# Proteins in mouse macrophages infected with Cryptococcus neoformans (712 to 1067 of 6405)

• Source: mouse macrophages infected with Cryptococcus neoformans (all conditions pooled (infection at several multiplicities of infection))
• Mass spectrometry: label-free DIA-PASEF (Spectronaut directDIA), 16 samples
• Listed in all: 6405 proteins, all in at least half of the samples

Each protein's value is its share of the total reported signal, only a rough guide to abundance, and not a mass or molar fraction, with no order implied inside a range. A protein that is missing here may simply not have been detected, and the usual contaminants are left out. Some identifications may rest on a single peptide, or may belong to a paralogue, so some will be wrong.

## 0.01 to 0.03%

| gene name | matched species |
| --- | --- |
| Acly | Mus musculus |
| Acot1 | Mus musculus |
| Acot13 | Mus musculus |
| Acot7 | Mus musculus |
| Acp1 | Mus musculus |
| Acsl4 | Mus musculus |
| Ada | Mus musculus |
| Adk | Mus musculus |
| Adsl | Mus musculus |
| Ak2 | Mus musculus |
| Aldh18a1 | Mus musculus |
| Ampd2 | Mus musculus |
| Anpep | Mus musculus |
| Anxa6 | Mus musculus |
| Anxa7 | Mus musculus |
| Ap1m1 | Mus musculus |
| Ap2a1 | Mus musculus |
| Ap2m1 | Mus musculus |
| Arf3/Arf1 | Mus musculus |
| Arhgef6 | Mus musculus |
| Arl3 | Mus musculus |
| Arrb2 | Mus musculus |
| Arsb | Mus musculus |
| Atad1 | Mus musculus |
| Atad3a | Mus musculus |
| Atp1b3 | Mus musculus |
| Atp5f1d | Mus musculus |
| Atp6v1c1 | Mus musculus |
| Atp6v1f | Mus musculus |
| Atp6v1h | Mus musculus |
| B2m | Mus musculus |
| Bag2 | Mus musculus |
| Bax | Mus musculus |
| Baz1b | Mus musculus |
| Bop1 | Mus musculus |
| Bpnt2 | Mus musculus |
| C1qbp | Mus musculus |
| Capza1 | Mus musculus |
| Cbr1 | Mus musculus |
| Cdk1 | Mus musculus |
| Cept1 | Mus musculus |
| Chchd2 | Mus musculus |
| Chd4 | Mus musculus |
| Ckap4 | Mus musculus |
| Clic4 | Mus musculus |
| Clta | Mus musculus |
| Cluh | Mus musculus |
| CNA00510 | Cryptococcus neoformans |
| CNA06200 | Cryptococcus neoformans |
| CNA06350 | Cryptococcus neoformans |
| CNA06820 | Cryptococcus neoformans |
| CNB04580 | Cryptococcus neoformans |
| CNB05030 | Cryptococcus neoformans |
| CNC00310 | Cryptococcus neoformans |
| CNC05260 | Cryptococcus neoformans |
| CND02790 | Cryptococcus neoformans |
| CND04200 | Cryptococcus neoformans |
| CND05400 | Cryptococcus neoformans |
| CND05840 | Cryptococcus neoformans |
| CND06220 | Cryptococcus neoformans |
| CNE01100 | Cryptococcus neoformans |
| CNE03650 | Cryptococcus neoformans |
| CNE03880 | Cryptococcus neoformans |
| CNE04410 | Cryptococcus neoformans |
| CNJ01560 | Cryptococcus neoformans |
| CNJ02260 | Cryptococcus neoformans |
| CNJ03110 | Cryptococcus neoformans |
| CNK02370 | Cryptococcus neoformans |
| CNK03170 | Cryptococcus neoformans |
| CNM00840 | Cryptococcus neoformans |
| CNM01020 | Cryptococcus neoformans |
| CNM01080 | Cryptococcus neoformans |
| CNN01030 | Cryptococcus neoformans |
| Colgalt1 | Mus musculus |
| Copb1 | Mus musculus |
| Copg1 | Mus musculus |
| Cops4 | Mus musculus |
| Cpne3 | Mus musculus |
| Cpsf6 | Mus musculus |
| Csk | Mus musculus |
| Csnk2b | Mus musculus |
| Csrp1 | Mus musculus |
| Cstf2 | Mus musculus |
| Ctnnd1 | Mus musculus |
| Ctps1 | Mus musculus |
| Ctsa | Mus musculus |
| Ctsc | Mus musculus |
| Cuta | Mus musculus |
| Cyb5a | Mus musculus |
| Cycs | Mus musculus |
| Cyfip1 | Mus musculus |
| Dbi | Mus musculus |
| Dctn2 | Mus musculus |
| Ddx19a | Mus musculus |
| Ddx42 | Mus musculus |
| Ddx47 | Mus musculus |
| Dis3 | Mus musculus |
| Dkc1 | Mus musculus |
| Dld | Mus musculus |
| Dnaja1 | Mus musculus |
| Dnaja2 | Mus musculus |
| Dnajc7 | Mus musculus |
| Dnm2 | Mus musculus |
| Dnpep | Mus musculus |
| Dock2 | Mus musculus |
| Dpysl2 | Mus musculus |
| Dpysl4 | Mus musculus |
| Drap1 | Mus musculus |
| Drg1 | Mus musculus |
| Drg2 | Mus musculus |
| Dtymk | Mus musculus |
| Dync1li1 | Mus musculus |
| Ebna1bp2 | Mus musculus |
| Eif1a | Mus musculus |
| Eif3d | Mus musculus |
| Eif3m | Mus musculus |
| Eif4e | Mus musculus |
| Eif4g2 | Mus musculus |
| Eif5 | Mus musculus |
| Eif5b | Mus musculus |
| Eloc | Mus musculus |
| Emb | Mus musculus |
| Emc6 | Mus musculus |
| Fads1 | Mus musculus |
| Far1 | Mus musculus |
| Fen1 | Mus musculus |
| Flnb | Mus musculus |
| FPR1 | Cryptococcus neoformans |
| Fth1 | Mus musculus |
| Ftsj3 | Mus musculus |
| Fus | Mus musculus |
| Fxr2 | Mus musculus |
| Ganab | Mus musculus |
| Gfm1 | Mus musculus |
| Gfus | Mus musculus |
| Gmps | Mus musculus |
| Gns | Mus musculus |
| Gpnmb | Mus musculus |
| Gsn | Mus musculus |
| Gspt2 | Mus musculus |
| Gtf2i | Mus musculus |
| Gtpbp4 | Mus musculus |
| H1-2 | Mus musculus |
| H2-D1 | Mus musculus |
| Hadh | Mus musculus |
| Hal | Mus musculus |
| Hat1 | Mus musculus |
| Hcfc1 | Mus musculus |
| Hdac1 | Mus musculus |
| Hexa | Mus musculus |
| Hm13 | Mus musculus |
| Hmgcs1 | Mus musculus |
| Hnrnpdl | Mus musculus |
| Hnrnpf | Mus musculus |
| Hnrnpul2 | Mus musculus |
| Idh2 | Mus musculus |
| Idh3g | Mus musculus |
| Idi1 | Mus musculus |
| Ifi30 | Mus musculus |
| Ilf2 | Mus musculus |
| Ilf3 | Mus musculus |
| Immt | Mus musculus |
| Inpp5d | Mus musculus |
| Itgb2 | Mus musculus |
| Jph1 | Mus musculus |
| Kif5b | Mus musculus |
| Kpna2 | Mus musculus |
| Lactb2 | Mus musculus |
| Lamtor4 | Mus musculus |
| Larp4 | Mus musculus |
| Lars2 | Mus musculus |
| Lig1 | Mus musculus |
| Lman2 | Mus musculus |
| Lonp1 | Mus musculus |
| Lrp1 | Mus musculus |
| Lrrc40 | Mus musculus |
| Lsm3 | Mus musculus |
| Lsp1 | Mus musculus |
| Lta4h | Mus musculus |
| Lypla1 | Mus musculus |
| Lyz2 | Mus musculus |
| Manf | Mus musculus |
| Map4 | Mus musculus |
| Memo1 | Mus musculus |
| Mogs | Mus musculus |
| Mrps23 | Mus musculus |
| Mrto4 | Mus musculus |
| Msn | Mus musculus |
| Msr1 | Mus musculus |
| Mtatp8 | Mus musculus |
| Mtco2 | Mus musculus |
| Mtrex | Mus musculus |
| Mvp | Mus musculus |
| Mydgf | Mus musculus |
| Naa50 | Mus musculus |
| Nap1l4 | Mus musculus |
| Nceh1 | Mus musculus |
| Ncf1 | Mus musculus |
| Ncf4 | Mus musculus |
| Ncstn | Mus musculus |
| Ndufa10 | Mus musculus |
| Ndufa2 | Mus musculus |
| Ndufa8 | Mus musculus |
| Ndufv1 | Mus musculus |
| Necap1 | Mus musculus |
| Niban2 | Mus musculus |
| Nifk | Mus musculus |
| Nnt | Mus musculus |
| Nob1 | Mus musculus |
| Npepps | Mus musculus |
| Npm1 | Mus musculus |
| Nrdc | Mus musculus |
| Nsfl1c | Mus musculus |
| Nucb1 | Mus musculus |
| Nup133 | Mus musculus |
| Nup93 | Mus musculus |
| Nvl | Mus musculus |
| Pabpn1 | Mus musculus |
| Papola | Mus musculus |
| Park7 | Mus musculus |
| Pbdc1 | Mus musculus |
| Pcnp | Mus musculus |
| Pdcd11 | Mus musculus |
| Pdia4 | Mus musculus |
| Pdxdc1 | Mus musculus |
| Pepd | Mus musculus |
| Pfdn1 | Mus musculus |
| Pfkl | Mus musculus |
| Pgm1 | Mus musculus |
| Pgp | Mus musculus |
| Phpt1 | Mus musculus |
| Pitpnb | Mus musculus |
| Pla2g4a | Mus musculus |
| Plin3 | Mus musculus |
| Pls3 | Mus musculus |
| Pmm2 | Mus musculus |
| Pmpca | Mus musculus |
| Pmpcb | Mus musculus |
| Pnp | Mus musculus |
| Ppat | Mus musculus |
| Ppp1r7 | Mus musculus |
| Prmt5 | Mus musculus |
| Prpf6 | Mus musculus |
| Prrc2c | Mus musculus |
| Psma2 | Mus musculus |
| Psmb10 | Mus musculus |
| Psmb7 | Mus musculus |
| Psmc4 | Mus musculus |
| Psmd13 | Mus musculus |
| Psmd14 | Mus musculus |
| Psmd2 | Mus musculus |
| Psmd5 | Mus musculus |
| Psmd9 | Mus musculus |
| Psme3 | Mus musculus |
| Psmg2 | Mus musculus |
| Ptbp3 | Mus musculus |
| Ptprc | Mus musculus |
| Pus7 | Mus musculus |
| Pygb | Mus musculus |
| Qars1 | Mus musculus |
| Qdpr | Mus musculus |
| Qki | Mus musculus |
| Rab14 | Mus musculus |
| Rab1b | Mus musculus |
| Rab2a | Mus musculus |
| Rab31 | Mus musculus |
| Raf1 | Mus musculus |
| Ranbp2 | Mus musculus |
| Rap2a | Mus musculus |
| Rbbp4 | Mus musculus |
| Rbm17 | Mus musculus |
| Rbm19 | Mus musculus |
| Rbm39 | Mus musculus |
| Rbm8a | Mus musculus |
| Rfc4 | Mus musculus |
| Rpf2 | Mus musculus |
| Rpl22l1 | Mus musculus |
| Rpl36a | Mus musculus |
| RPS0 | Cryptococcus neoformans |
| Rps27 | Mus musculus |
| Rps29 | Mus musculus |
| Rps6ka3 | Mus musculus |
| Rrp1b | Mus musculus |
| Rrs1 | Mus musculus |
| Rsu1 | Mus musculus |
| S100a4 | Mus musculus |
| Sae1 | Mus musculus |
| Safb | Mus musculus |
| Samm50 | Mus musculus |
| Sbds | Mus musculus |
| Scp2 | Mus musculus |
| Sec23b | Mus musculus |
| Sec31a | Mus musculus |
| Septin2 | Mus musculus |
| Septin8 | Mus musculus |
| Septin9 | Mus musculus |
| Sf1 | Mus musculus |
| Sf3a3 | Mus musculus |
| Sfxn1 | Mus musculus |
| Sgpl1 | Mus musculus |
| Slc1a5 | Mus musculus |
| Slc25a13 | Mus musculus |
| Slk | Mus musculus |
| Smarca5 | Mus musculus |
| Smarcc2 | Mus musculus |
| Smc1a | Mus musculus |
| Smc2 | Mus musculus |
| Smc3 | Mus musculus |
| Snrpa | Mus musculus |
| Snw1 | Mus musculus |
| Snx3 | Mus musculus |
| Spout1 | Mus musculus |
| Spr | Mus musculus |
| Sri | Mus musculus |
| Srrt | Mus musculus |
| Srsf9 | Mus musculus |
| Steap3 | Mus musculus |
| Stx7 | Mus musculus |
| Suclg2 | Mus musculus |
| Sumo1 | Mus musculus |
| Tbca | Mus musculus |
| Tcea1 | Mus musculus |
| Tcerg1 | Mus musculus |
| Tektl1 | Mus musculus |
| Tial1 | Mus musculus |
| Timm9 | Mus musculus |
| Tmed9 | Mus musculus |
| Tmod3 | Mus musculus |
| Tnpo1 | Mus musculus |
| Tomm34 | Mus musculus |
| Top1 | Mus musculus |
| Top2a | Mus musculus |
| Top2b | Mus musculus |
| Tpd52 | Mus musculus |
| Tpd52l2 | Mus musculus |
| Tpm4 | Mus musculus |
| Trmt2a | Mus musculus |
| Tsr1 | Mus musculus |
| Tubb1 | Mus musculus |
| U2af1l4/U2af1 | Mus musculus |
| Uba2 | Mus musculus |
| Ubap2l | Mus musculus |
| Ube2k | Mus musculus |
| Ube2n | Mus musculus |
| Ubtf | Mus musculus |
| Ugt1a7 | Mus musculus |
| Umps | Mus musculus |
| Utp18 | Mus musculus |
| Utp4 | Mus musculus |
| Vma22 | Mus musculus |
| Vps13c | Mus musculus |
| Wdr12 | Mus musculus |
| Wdr5 | Mus musculus |
| Xpnpep1 | Mus musculus |
| Xrn2 | Mus musculus |
| Ywhah | Mus musculus |